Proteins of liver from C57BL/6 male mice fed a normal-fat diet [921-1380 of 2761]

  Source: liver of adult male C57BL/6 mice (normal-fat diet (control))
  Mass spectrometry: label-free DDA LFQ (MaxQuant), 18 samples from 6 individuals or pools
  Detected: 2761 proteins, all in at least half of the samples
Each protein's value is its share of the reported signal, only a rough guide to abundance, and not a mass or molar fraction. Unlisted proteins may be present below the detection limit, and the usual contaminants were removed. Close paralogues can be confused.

gene,protein,share (ppm),detected_in
Gpam,"Glycerol-3-phosphate acyltransferase 1, mitochondrial",97,18/18
Atad3a,ATPase family AAA domain-containing protein 3A,96,18/18
Hnrnpab,Heterogeneous nuclear ribonucleoprotein A/B,96,18/18
Cbr4,3-oxoacyl-[acyl-carrier-protein] reductase,95,18/18
G3bp1,Ras GTPase-activating protein-binding protein 1,95,18/18
Slc2a2,"Solute carrier family 2, facilitated glucose transporter member 2",94,18/18
Slc10a1,Hepatic sodium/bile acid cotransporter,94,18/18
Ptma,Prothymosin alpha,94,18/18
Uqcr10,Cytochrome b-c1 complex subunit 9,94,18/18
Rab5c,Ras-related protein Rab-5C,94,18/18
Scpep1,Retinoid-inducible serine carboxypeptidase,93,18/18
Rab18,Ras-related protein Rab-18,93,18/18
Nampt,Nicotinamide phosphoribosyltransferase,93,18/18
Sec24a,Protein transport protein Sec24A,93,18/18
Rab2a/Rab2b,Ras-related protein Rab-2A,93,18/18
Pon3,Serum paraoxonase/lactonase 3,93,18/18
Ola1,Obg-like ATPase 1,93,18/18
Eif2s2,Eukaryotic translation initiation factor 2 subunit 2,93,18/18
Acy1,Aminoacylase-1,92,18/18
Cyp3a25,Cytochrome P450 3A25,92,18/18
Plpbp,Pyridoxal phosphate homeostasis protein,92,18/18
Pitrm1,"Presequence protease, mitochondrial",91,18/18
Plg,Plasminogen,91,18/18
Lgmn,Legumain,91,18/18
Psap,Prosaposin,91,18/18
Uqcrq,Cytochrome b-c1 complex subunit 8,91,18/18
Gstt3,Glutathione S-transferase theta-3,91,18/18
Fabp2,"Fatty acid-binding protein, intestinal",91,18/18
Abce1,ATP-binding cassette sub-family E member 1,91,18/18
Septin7,Septin-7,90,18/18
Serpinc1,Antithrombin-III,90,18/18
Qars1,Glutamine--tRNA ligase,90,18/18
Psmd7,26S proteasome non-ATPase regulatory subunit 7,90,18/18
Rtcb,RNA-splicing ligase RtcB homolog,90,18/18
Sars1,"Serine--tRNA ligase, cytoplasmic",90,18/18
Hprt1,Hypoxanthine-guanine phosphoribosyltransferase,90,18/18
Ndufv2,"NADH dehydrogenase [ubiquinone] flavoprotein 2, mitochondrial",89,18/18
Ugt1a6b,UDP-glucuronosyltransferase,89,18/18
Hp,Haptoglobin,89,18/18
Hmgcs1,"Hydroxymethylglutaryl-CoA synthase, cytoplasmic",89,18/18
Lonp2,"Lon protease homolog 2, peroxisomal",89,18/18
Col6a1,Collagen alpha-1(VI) chain,89,18/18
Scrn2,Secernin-2,89,18/18
Dhfr,Dihydrofolate reductase,89,18/18
Rps28,Small ribosomal subunit protein eS28,88,18/18
Ndufb9,NADH dehydrogenase [ubiquinone] 1 beta subcomplex subunit 9,88,18/18
Psmd4,26S proteasome non-ATPase regulatory subunit 4,88,18/18
Rpl35a,Large ribosomal subunit protein eL33,88,18/18
Cryzl2,Quinone oxidoreductase-like protein 2,87,18/18
Tardbp,TAR DNA-binding protein 43,87,18/18
Arpc1a,Actin-related protein 2/3 complex subunit 1A,87,18/18
Amt,"Aminomethyltransferase, mitochondrial",87,18/18
Calu,Calumenin,87,18/18
Acot12,Acetyl-coenzyme A thioesterase,87,18/18
Plin2,Perilipin-2,87,18/18
Slco1a1,Solute carrier organic anion transporter family member 1A1,87,18/18
Abca6,ATP-binding cassette sub-family A member 6,87,18/18
Atox1,Copper transport protein ATOX1,87,18/18
Hsd3b7,3 beta-hydroxysteroid dehydrogenase type 7,86,18/18
Gpx4,Phospholipid hydroperoxide glutathione peroxidase GPX4,86,18/18
Gnpnat1,Glucosamine 6-phosphate N-acetyltransferase,86,18/18
Ctsa,Lysosomal protective protein,86,18/18
Ppp1ca,Serine/threonine-protein phosphatase PP1-alpha catalytic subunit,86,18/18
Nomo1,BOS complex subunit NOMO1,86,18/18
Gphn,Gephyrin,85,18/18
Mogs,Mannosyl-oligosaccharide glucosidase,85,18/18
Aldh16a1,Aldehyde dehydrogenase family 16 member A1,85,18/18
Lmnb1,Lamin-B1,85,18/18
Eif3e,Eukaryotic translation initiation factor 3 subunit E,85,18/18
Kars1,Lysine--tRNA ligase,84,18/18
Ttn,Titin,84,18/18
Manf,Mesencephalic astrocyte-derived neurotrophic factor,84,18/18
Cers2,Ceramide synthase 2,84,18/18
Farsa,Phenylalanine--tRNA ligase alpha subunit,84,18/18
Kng1,Kininogen-1,83,18/18
Ddi2,Protein DDI1 homolog 2,83,18/18
Gcn1,Stalled ribosome sensor GCN1,83,18/18
Ido2,"Indoleamine 2,3-dioxygenase 2",83,18/18
Pfkfb1,"6-phosphofructo-2-kinase/fructose-2,6-bisphosphatase 1",83,18/18
Pkm,Pyruvate kinase PKM,83,18/18
Igha,Immunoglobulin heavy constant alpha,83,18/18
Slc25a12,"Electrogenic aspartate/glutamate antiporter SLC25A12, mitochondrial",83,18/18
Scly,Selenocysteine lyase,83,18/18
Pcbp2,Poly(rC)-binding protein 2,82,18/18
Hdgf,Hepatoma-derived growth factor,82,18/18
Dpysl2,Dihydropyrimidinase-related protein 2,82,18/18
Arpc1b,Actin-related protein 2/3 complex subunit 1B,82,18/18
Ccdc47,PAT complex subunit CCDC47,82,18/18
Fabp5,Fatty acid-binding protein 5,82,18/18
Hacd3,Very-long-chain (3R)-3-hydroxyacyl-CoA dehydratase 3,81,18/18
Idh3b,Isocitrate dehydrogenase,81,18/18
Ube2n,Ubiquitin-conjugating enzyme E2 N,81,18/18
Rmdn1,Regulator of microtubule dynamics protein 1,81,18/18
Ctnnd1,Catenin delta-1,81,18/18
Tmem205,Transmembrane protein 205,80,18/18
Mrc1,Macrophage mannose receptor 1,80,18/18
Prkar2a,cAMP-dependent protein kinase type II-alpha regulatory subunit,80,18/18
Acacb,Acetyl-CoA carboxylase 2,79,18/18
Nucb1,Nucleobindin-1,79,18/18
Fau,Ubiquitin-like FUBI-ribosomal protein eS30 fusion protein,79,18/18
Afmid,Kynurenine formamidase,79,18/18
Vapb,Vesicle-associated membrane protein-associated protein B,79,18/18
As3mt,Arsenite methyltransferase,78,18/18
Naxe,NAD(P)H-hydrate epimerase,78,18/18
Vapa,Vesicle-associated membrane protein-associated protein A,78,18/18
Yars1,"Tyrosine--tRNA ligase, cytoplasmic",78,18/18
Dctn2,Dynactin subunit 2,78,18/18
Nsdhl,"Sterol-4-alpha-carboxylate 3-dehydrogenase, decarboxylating",78,18/18
Lmnb2,Lamin-B2,78,18/18
Hykk,Hydroxylysine kinase,78,18/18
Adi1,Acireductone dioxygenase,78,18/18
Pxmp2,Peroxisomal membrane protein 2,77,18/18
Ca5a,"Carbonic anhydrase 5A, mitochondrial",77,18/18
Mtco1,Cytochrome c oxidase subunit 1,77,18/18
Mup8,Major urinary protein 5,77,16/18
Ppid,Peptidyl-prolyl cis-trans isomerase D,77,18/18
Mlec,Malectin,77,18/18
Tmem256,Transmembrane protein 256,77,18/18
Asgr2,Asialoglycoprotein receptor 2,76,18/18
FAM120A,Constitutive coactivator of PPAR-gamma-like protein 1,76,18/18
Mars1,"Methionine--tRNA ligase, cytoplasmic",76,18/18
Mgll,Monoglyceride lipase,76,18/18
Mri1,Methylthioribose-1-phosphate isomerase,76,18/18
Eif3j1/Eif3j2,Eukaryotic translation initiation factor 3 subunit J-A,76,18/18
Arf6,ADP-ribosylation factor 6,75,18/18
Retsat,"All-trans-retinol 13,14-reductase",75,18/18
Hdhd3,Haloacid dehalogenase-like hydrolase domain-containing protein 3,75,18/18
Dnajb11,DnaJ homolog subfamily B member 11,75,18/18
Cpne3,Copine-3,75,18/18
Nat8f1,N-acetyltransferase 8 (GCN5-related) family member 1,74,17/18
Dnaja1,DnaJ homolog subfamily A member 1,74,18/18
Ndufb11,"NADH dehydrogenase [ubiquinone] 1 beta subcomplex subunit 11, mitochondrial",74,16/18
Gaa,Lysosomal alpha-glucosidase,74,18/18
Dglucy,"D-glutamate cyclase, mitochondrial",74,18/18
Ndufs6,"NADH dehydrogenase [ubiquinone] iron-sulfur protein 6, mitochondrial",74,18/18
Stat5b,Signal transducer and activator of transcription 5B,74,18/18
Fkbp3,Peptidyl-prolyl cis-trans isomerase FKBP3,74,18/18
Gstm7,Glutathione S-transferase Mu 7,74,18/18
Picalm,Phosphatidylinositol-binding clathrin assembly protein,73,18/18
Uqcrh,"Cytochrome b-c1 complex subunit 6, mitochondrial",73,18/18
Aox1,Aldehyde oxidase 1,73,18/18
Enpep,Glutamyl aminopeptidase,73,18/18
Fermt2,Fermitin family homolog 2,72,18/18
Cpq,Carboxypeptidase Q,72,18/18
Fbl,rRNA 2'-O-methyltransferase fibrillarin,72,18/18
Rdh11,Retinol dehydrogenase 11,72,18/18
Usp14,Ubiquitin carboxyl-terminal hydrolase 14,72,18/18
Caprin1,Caprin-1,72,18/18
Pgm3,Phosphoacetylglucosamine mutase,72,18/18
Stbd1,Starch-binding domain-containing protein 1,72,18/18
Cenpv,Centromere protein V,72,18/18
Naxd,ATP-dependent (S)-NAD(P)H-hydrate dehydratase,72,18/18
Clpx,"ATP-dependent clpX-like chaperone, mitochondrial",72,18/18
Txnrd2,"Thioredoxin reductase 2, mitochondrial",72,18/18
Ctsh,Pro-cathepsin H,71,18/18
Myo1c,Unconventional myosin-Ic,71,18/18
Gfm1,"Elongation factor G, mitochondrial",71,18/18
Ndufs7,"NADH dehydrogenase [ubiquinone] iron-sulfur protein 7, mitochondrial",71,18/18
Eif3d,Eukaryotic translation initiation factor 3 subunit D,71,18/18
Napa,Alpha-soluble NSF attachment protein,71,18/18
Urod,Uroporphyrinogen decarboxylase,70,18/18
Slc25a42,Mitochondrial coenzyme A transporter SLC25A42,70,18/18
Cdc42,Cell division control protein 42 homolog,70,18/18
Lima1,LIM domain and actin-binding protein 1,70,18/18
Flna,Filamin-A,69,18/18
Msn,Moesin,69,18/18
Eif3i,Eukaryotic translation initiation factor 3 subunit I,69,18/18
Gdi1,Rab GDP dissociation inhibitor alpha,69,18/18
Tmem30a,Cell cycle control protein 50A,69,18/18
Pura,Transcriptional activator protein Pur-alpha,68,18/18
Zbtb20,Zinc finger and BTB domain-containing protein 20,68,18/18
Rab1a,Ras-related protein Rab-1A,68,18/18
Lars1,"Leucine--tRNA ligase, cytoplasmic",68,18/18
Rdh16f2,Cis-retinol/3alpha hydroxysterol short-chain dehydrogenase-like protein,68,18/18
Etf1,Eukaryotic peptide chain release factor subunit 1,68,18/18
H2-D1,"H-2 class I histocompatibility antigen, D-B alpha chain",68,18/18
Pals2,Protein PALS2,68,18/18
L2hgdh,"L-2-hydroxyglutarate dehydrogenase, mitochondrial",68,18/18
Ahsa1,Activator of 90 kDa heat shock protein ATPase homolog 1,67,18/18
Gspt1,Eukaryotic peptide chain release factor GTP-binding subunit ERF3A,67,18/18
Yars2,"Tyrosine--tRNA ligase, mitochondrial",67,18/18
Ak4,"Adenylate kinase 4, mitochondrial",67,18/18
Rtn4ip1,"NAD(P)H oxidoreductase RTN4IP1, mitochondrial",67,18/18
Ndufb5,"NADH dehydrogenase [ubiquinone] 1 beta subcomplex subunit 5, mitochondrial",66,18/18
Sugct,Succinyl-CoA:glutarate CoA-transferase,66,18/18
Pitpnb,Phosphatidylinositol transfer protein beta isoform,66,18/18
Ugt2b35,UDP-glucuronosyltransferase,66,18/18
Etnppl,Ethanolamine-phosphate phospho-lyase,66,17/18
Naga,Alpha-N-acetylgalactosaminidase,66,18/18
Dad1,Dolichyl-diphosphooligosaccharide--protein glycosyltransferase subunit DAD1,65,18/18
Dhcr7,7-dehydrocholesterol reductase,65,18/18
Hrg,Histidine-rich glycoprotein,65,18/18
Coro1b,Coronin-1B,65,18/18
Mtdh,Protein LYRIC,65,18/18
Prpf8,Pre-mRNA-processing-splicing factor 8,65,18/18
Ilk,Scaffold protein ILK,65,18/18
Pmpcb,Mitochondrial-processing peptidase subunit beta,64,18/18
Agpat3,1-acyl-sn-glycerol-3-phosphate acyltransferase gamma,64,18/18
Poldip2,Polymerase delta-interacting protein 2,64,18/18
Usp9x,Ubiquitin carboxyl-terminal hydrolase 9X,64,18/18
Ndufb3,NADH dehydrogenase [ubiquinone] 1 beta subcomplex subunit 3,64,18/18
Snx5,Sorting nexin-5,64,18/18
Ighg2b,Immunoglobulin heavy constant gamma 2B,64,18/18
Ndufb7,NADH dehydrogenase [ubiquinone] 1 beta subcomplex subunit 7,64,18/18
Ufl1,E3 UFM1-protein ligase 1,64,18/18
Pctp,Phosphatidylcholine transfer protein,64,18/18
Man2b1,Lysosomal alpha-mannosidase,64,18/18
Eif3f,Eukaryotic translation initiation factor 3 subunit F,64,18/18
Strap,Serine-threonine kinase receptor-associated protein,64,18/18
Dnm1l,Dynamin-1-like protein,64,18/18
Hars1,"Histidine--tRNA ligase, cytoplasmic",63,18/18
Prps1,Ribose-phosphate pyrophosphokinase 1,63,18/18
Cp,Ceruloplasmin,63,18/18
Scd1,Acyl-CoA desaturase 1,63,18/18
Irgm1,Immunity-related GTPase family M protein 1,63,18/18
Mecr,"Enoyl-[acyl-carrier-protein] reductase, mitochondrial",63,18/18
Steap4,Metalloreductase STEAP4,63,18/18
Hsd17b6,17-beta-hydroxysteroid dehydrogenase type 6,63,18/18
Scarb2,Lysosome membrane protein 2,63,18/18
Gusb,Beta-glucuronidase,63,18/18
Psmd5,26S proteasome non-ATPase regulatory subunit 5,63,18/18
Rnpep,Aminopeptidase B,62,18/18
Epb41,Protein 4.1,62,18/18
Slc4a1,Band 3 anion transport protein,62,18/18
Ndufs8,"NADH dehydrogenase [ubiquinone] iron-sulfur protein 8, mitochondrial",62,18/18
Itgb1,Integrin beta-1,62,18/18
Tmed2,Transmembrane emp24 domain-containing protein 2,62,18/18
Ptgr2,Prostaglandin reductase 2,62,18/18
Myo6,Unconventional myosin-VI,62,18/18
Adh4,All-trans-retinol dehydrogenase [NAD(+)] ADH4,62,18/18
Fahd2a,"Oxaloacetate tautomerase Fahd2a, mitochondrial",62,18/18
Mtx1,Metaxin-1,62,18/18
Tymp,Thymidine phosphorylase,62,18/18
Fahd1,"Oxaloacetate tautomerase FAHD1, mitochondrial",62,18/18
Cstb,Cystatin-B,61,18/18
Set,Protein SET,61,18/18
Upf1,Regulator of nonsense transcripts 1,61,18/18
Psmd14,26S proteasome non-ATPase regulatory subunit 14,61,18/18
Matr3,Matrin-3,60,18/18
Tmed9,Transmembrane emp24 domain-containing protein 9,60,18/18
Mtatp8,ATP synthase F(0) complex subunit 8,60,18/18
Tmed7,Transmembrane emp24 domain-containing protein 7,60,18/18
Oxsm,"3-oxoacyl-[acyl-carrier-protein] synthase, mitochondrial",60,18/18
Cfl2,Cofilin-2,60,18/18
Twf1,Twinfilin-1,60,18/18
Srp68,Signal recognition particle subunit SRP68,60,18/18
Nsfl1c,NSFL1 cofactor p47,59,18/18
Ugt3a1,UDP-glucuronosyltransferase 3A1,59,18/18
Pgls,6-phosphogluconolactonase,59,18/18
Nfs1,Cysteine desulfurase,59,18/18
Arf4,ADP-ribosylation factor 4,58,17/18
Surf4,Surfeit locus protein 4,58,17/18
Npepps,Puromycin-sensitive aminopeptidase,58,18/18
Rdh16,Retinol dehydrogenase 16,58,18/18
Eps8l2,Epidermal growth factor receptor kinase substrate 8-like protein 2,58,18/18
Sec24d,"SEC24 homolog D, COPII coat complex component",58,18/18
Sntb1,Beta-1-syntrophin,58,18/18
Prpsap1,Phosphoribosyl pyrophosphate synthase-associated protein 1,57,18/18
Srp54,Signal recognition particle subunit SRP54,57,18/18
Cald1,Caldesmon 1,57,18/18
Pacsin2,Protein kinase C and casein kinase substrate in neurons protein 2,57,18/18
Plin3,Perilipin-3,57,18/18
Eif4b,Eukaryotic translation initiation factor 4B,57,18/18
Apmap,Adipocyte plasma membrane-associated protein,57,18/18
Rer1,Protein RER1,56,18/18
Pdcd6,Programmed cell death protein 6,56,18/18
Gpd1l,Glycerol-3-phosphate dehydrogenase 1-like protein,56,18/18
Glrx3,Glutaredoxin-3,56,18/18
Efhd2,EF-hand domain-containing protein D2,56,18/18
Nudt12,NAD-capped RNA hydrolase NUDT12,56,18/18
Sh3bgrl,Adapter Sh3bgrl,56,18/18
Cyp4a10,Cytochrome P450 4A10,56,18/18
Srprb,Signal recognition particle receptor subunit beta,55,18/18
Snrnp200,U5 small nuclear ribonucleoprotein 200 kDa helicase,55,18/18
Ssb,Lupus La protein homolog,55,18/18
Stoml2,"Stomatin-like protein 2, mitochondrial",55,18/18
Sfxn2,Sideroflexin-2,55,18/18
Pdlim5,PDZ and LIM domain protein 5,55,18/18
Fdxr,"NADPH:adrenodoxin oxidoreductase, mitochondrial",55,18/18
Stat3,Signal transducer and activator of transcription 3,55,18/18
Ppp2ca,Serine/threonine-protein phosphatase 2A catalytic subunit alpha isoform,55,18/18
Akr1b1,Aldo-keto reductase family 1 member B1,54,18/18
Cyp51a1,Lanosterol 14-alpha demethylase,54,18/18
Ppm1b,Protein phosphatase 1B,54,17/18
Ahsg,Alpha-2-HS-glycoprotein,54,18/18
Cgn,Cingulin,54,18/18
Dera,Deoxyribose-phosphate aldolase,54,18/18
Abcc6,ATP-binding cassette sub-family C member 6,54,18/18
Psmb7,Proteasome subunit beta type-7,54,18/18
Khsrp,Far upstream element-binding protein 2,54,18/18
U2af1,Splicing factor U2AF 35 kDa subunit,53,18/18
Nudt19,Acyl-coenzyme A diphosphatase NUDT19,53,18/18
Tmem33,Transmembrane protein 33,53,18/18
Psmd9,26S proteasome non-ATPase regulatory subunit 9,53,18/18
Gale,UDP-glucose 4-epimerase,53,18/18
Pgrmc2,Membrane-associated progesterone receptor component 2,53,18/18
Mtnd5,NADH-ubiquinone oxidoreductase chain 5,53,18/18
Agpat2,1-acyl-sn-glycerol-3-phosphate acyltransferase beta,53,18/18
Col6a2,Collagen alpha-2(VI) chain,53,18/18
Creg1,Protein CREG1,52,18/18
Mia2,Melanoma inhibitory activity protein 2,52,18/18
Myg1,MYG1 exonuclease,52,18/18
Cope,Coatomer subunit epsilon,52,18/18
Psmd8,26S proteasome non-ATPase regulatory subunit 8,52,18/18
Emc1,ER membrane protein complex subunit 1,52,18/18
Clpp,"ATP-dependent Clp protease proteolytic subunit, mitochondrial",52,18/18
Blmh,Bleomycin hydrolase,52,17/18
Map2k2,Dual specificity mitogen-activated protein kinase kinase 2,51,18/18
Apoc3,Apolipoprotein C-III,51,18/18
Gcsh,"Glycine cleavage system H protein, mitochondrial",51,17/18
Psmb8,Proteasome subunit beta type-8,51,18/18
Ndufa6,NADH dehydrogenase [ubiquinone] 1 alpha subcomplex subunit 6,51,18/18
Auh,"Methylglutaconyl-CoA hydratase, mitochondrial",51,18/18
Gart,Trifunctional purine biosynthetic protein adenosine-3,51,18/18
Pmpca,Mitochondrial-processing peptidase subunit alpha,51,18/18
Fabp4,"Fatty acid-binding protein, adipocyte",51,18/18
Idi1,Isopentenyl-diphosphate Delta-isomerase 1,51,18/18
Dnaja2,DnaJ homolog subfamily A member 2,50,18/18
Sec24c,"SEC24 homolog C, COPII coat complex component",50,18/18
Mtap,S-methyl-5'-thioadenosine phosphorylase,50,18/18
Pacsin3,Protein kinase C and casein kinase II substrate protein 3,50,18/18
Impa1,Inositol monophosphatase 1,50,18/18
Magt1,Dolichyl-diphosphooligosaccharide--protein glycosyltransferase subunit MAGT1,50,17/18
Cobll1,Cordon-bleu protein-like 1,50,18/18
Kif5b,Kinesin-1 heavy chain,50,18/18
Snrpd3,Small nuclear ribonucleoprotein Sm D3,50,17/18
Skp1,S-phase kinase-associated protein 1,49,18/18
Pfkl,"ATP-dependent 6-phosphofructokinase, liver type",49,18/18
Gmps,GMP synthase [glutamine-hydrolyzing],49,18/18
Ighm,Immunoglobulin heavy constant mu,49,17/18
Acss3,"Acyl-CoA synthetase short-chain family member 3, mitochondrial",49,18/18
Mavs,Mitochondrial antiviral-signaling protein,49,18/18
Gars1,Glycine--tRNA ligase,49,18/18
Tfg,TFG protein,49,18/18
Dnm2,Dynamin-2,49,18/18
Gda,Guanine deaminase,49,18/18
Hpgd,15-hydroxyprostaglandin dehydrogenase [NAD(+)],48,18/18
Uqcrb,Cytochrome b-c1 complex subunit 7,48,18/18
Gfus,GDP-L-fucose synthase,48,18/18
Eif5,Eukaryotic translation initiation factor 5,48,18/18
B2m,Beta-2-microglobulin,48,18/18
Prxl2a,Peroxiredoxin-like 2A,48,18/18
Hnrnpa1,Heterogeneous nuclear ribonucleoprotein A1,48,18/18
Cttn,Src substrate cortactin,48,18/18
Srsf1,Serine/arginine-rich splicing factor 1,48,18/18
Septin2,Septin-2,48,18/18
Dnajc11,DnaJ homolog subfamily C member 11,48,18/18
Rpl37a,Large ribosomal subunit protein eL43,48,15/18
Eefsec,Selenocysteine-specific elongation factor,48,18/18
Btf3l4,Transcription factor BTF3 homolog 4,48,18/18
Cmas,N-acylneuraminate cytidylyltransferase,47,18/18
Pex11a,Peroxisomal membrane protein 11A,47,17/18
Srsf3,Serine/arginine-rich splicing factor 3,47,18/18
Dnaja3,"DnaJ homolog subfamily A member 3, mitochondrial",47,18/18
Cdh2,Cadherin-2,47,18/18
Thrsp,Thyroid hormone-inducible hepatic protein,47,15/18
Elob,Elongin-B,47,18/18
Iyd,Iodotyrosine deiodinase 1,47,18/18
Vwa5a,von Willebrand factor A domain-containing protein 5A,47,18/18
Ap1g1,AP-1 complex subunit gamma-1,47,18/18
Cops4,COP9 signalosome complex subunit 4,47,18/18
Slc22a1,Solute carrier family 22 member 1,46,18/18
Scfd1,Sec1 family domain-containing protein 1,46,18/18
Anxa11,Annexin A11,46,18/18
Afg3l2,Mitochondrial inner membrane m-AAA protease component AFG3L2,46,18/18
Eif4h,Eukaryotic translation initiation factor 4H,46,18/18
Rps29,Small ribosomal subunit protein uS14,46,16/18
Septin9,Septin-9,46,18/18
Akr1e2,"1,5-anhydro-D-fructose reductase",46,18/18
Nop58,Nucleolar protein 58,46,18/18
Preb,Guanine nucleotide-exchange factor SEC12,46,18/18
Cdc37,Hsp90 co-chaperone Cdc37,46,18/18
Ppt1,Palmitoyl-protein thioesterase 1,46,18/18
Tor1aip2,Torsin-1A-interacting protein 2,46,17/18
Slc16a1,Monocarboxylate transporter 1,45,18/18
Npepl1,Probable aminopeptidase NPEPL1,45,18/18
Utrn,Utrophin,45,18/18
Prrc1,Protein PRRC1,45,18/18
Mug2,Murinoglobulin-2,45,18/18
Aqp1,Aquaporin-1,45,18/18
Pycr3,Pyrroline-5-carboxylate reductase 3,45,18/18
Sigmar1,Sigma non-opioid intracellular receptor 1,45,18/18
Cpped1,Serine/threonine-protein phosphatase CPPED1,45,18/18
Apoh,Beta-2-glycoprotein 1,45,18/18
Gstm4,Glutathione S-transferase Mu 4,45,18/18
Lamp1,Lysosome-associated membrane glycoprotein 1,44,18/18
Igkc,Immunoglobulin kappa constant,44,18/18
Nop56,Nucleolar protein 56,44,18/18
Mocs1,Molybdenum cofactor biosynthesis protein 1,44,18/18
Cul1,Cullin-1,44,18/18
Sf3b1,Splicing factor 3B subunit 1,44,18/18
Elavl1,ELAV-like protein 1,44,18/18
Ociad1,OCIA domain-containing protein 1,43,18/18
Atp5mk,"ATP synthase F(0) complex subunit k, mitochondrial",43,18/18
Eif6,Eukaryotic translation initiation factor 6,43,18/18
Ehd1,EH domain-containing protein 1,43,18/18
Rbp4,Retinol-binding protein 4,43,18/18
Gjb1,Gap junction beta-1 protein,43,18/18
Nmt1,Glycylpeptide N-tetradecanoyltransferase 1,43,18/18
Itpa,Inosine triphosphate pyrophosphatase,43,18/18
Pdlim1,PDZ and LIM domain protein 1,43,18/18
Mtnd4,NADH-ubiquinone oxidoreductase chain 4,43,18/18
Mtnd1,NADH-ubiquinone oxidoreductase chain 1,43,18/18
Mrpl37,Large ribosomal subunit protein mL37,43,14/18
Col14a1,Collagen alpha-1(XIV) chain,43,18/18
Spcs3,Signal peptidase complex subunit 3,43,18/18
Acot4,Peroxisomal succinyl-coenzyme A thioesterase,43,18/18
Aspg,60 kDa lysophospholipase,43,18/18
Pdcd4,Programmed cell death protein 4,43,18/18
Nudc,Nuclear migration protein nudC,43,18/18
Pkp2,Plakophilin-2,43,18/18
Ppcs,Phosphopantothenate--cysteine ligase,43,18/18
Abcb7,"Iron-sulfur clusters transporter ABCB7, mitochondrial",43,18/18
Tfam,"Transcription factor A, mitochondrial",42,16/18
Asah1,Acid ceramidase,42,18/18
Rab10,Ras-related protein Rab-10,42,18/18
Urad,2-oxo-4-hydroxy-4-carboxy-5-ureidoimidazoline decarboxylase,42,18/18
Blvra,Biliverdin reductase A,42,18/18
F2,Prothrombin,42,18/18
Atl2,Atlastin-2,42,18/18
Endog,"Endonuclease G, mitochondrial",42,18/18
Nono,Non-POU domain-containing octamer-binding protein,41,17/18
Apex1,DNA repair nuclease/redox regulator APEX1,41,18/18
Copz1,Coatomer subunit zeta-1,41,18/18
Acp6,Lysophosphatidic acid phosphatase type 6,41,18/18
Abcb4,Phosphatidylcholine translocator ABCB4,41,18/18
Ppm1a,Protein phosphatase 1A,41,18/18
Ap1m1,AP-1 complex subunit mu-1,41,18/18
Clic4,Chloride intracellular channel protein 4,41,18/18
Asph,Aspartyl/asparaginyl beta-hydroxylase,41,18/18
Acp5,Tartrate-resistant acid phosphatase type 5,41,18/18
Cars1,"Cysteine--tRNA ligase, cytoplasmic",41,18/18
Rtn3,Reticulon-3,41,17/18
Hnrnpa0,Heterogeneous nuclear ribonucleoprotein A0,41,18/18
Sgpl1,Sphingosine-1-phosphate lyase 1,41,18/18
Rdh9,Cis-retinol/androgen dehydrogenase type 3,41,15/18
G6pc1,Glucose-6-phosphatase catalytic subunit 1,41,18/18
Naa15,"N-alpha-acetyltransferase 15, NatA auxiliary subunit",41,18/18
Erlin2,Erlin-2,41,18/18
Eif3m,Eukaryotic translation initiation factor 3 subunit M,41,18/18
Scrn3,Secernin-3,41,18/18
Vps29,Vacuolar protein sorting-associated protein 29,41,18/18
Ube2l3,Ubiquitin-conjugating enzyme E2 L3,41,18/18
Eif4a3,Eukaryotic initiation factor 4A-III,41,18/18
Arfgap2,ADP-ribosylation factor GTPase-activating protein 2,41,18/18
Atad1,Outer mitochondrial transmembrane helix translocase,40,18/18
Cops2,COP9 signalosome complex subunit 2,40,18/18
Ndufa11,NADH dehydrogenase [ubiquinone] 1 alpha subcomplex subunit 11,40,18/18
Adsl,Adenylosuccinate lyase,40,18/18
1600014C10Rik,Protein C19orf12 homolog,40,18/18
Trim28,Transcription intermediary factor 1-beta,40,18/18
Sec23b,Protein transport protein Sec23B,40,18/18
Pnpt1,"Polyribonucleotide nucleotidyltransferase 1, mitochondrial",40,18/18
Tmem214,Transmembrane protein 214,40,18/18
Atg7,Ubiquitin-like modifier-activating enzyme ATG7,39,18/18
H2-Q10,"H-2 class I histocompatibility antigen, Q10 alpha chain",39,18/18
Cyp2c68,"Cytochrome P450, family 2, subfamily c, polypeptide 68",39,18/18
Clu,Clusterin,39,18/18
Actr1a,Alpha-centractin,39,18/18
Tbl2,Transducin beta-like protein 2,39,18/18